Title: PC P-40:5

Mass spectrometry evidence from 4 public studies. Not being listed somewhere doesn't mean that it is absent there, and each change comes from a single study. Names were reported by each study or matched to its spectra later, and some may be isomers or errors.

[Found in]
- MDA-MB-468 cells (Homo sapiens)  1 study
- SKOV3IP1 cells (Homo sapiens)  1 study
- kidney (Mus musculus)  1 study
- CD8+ T cells (Mus musculus)  1 study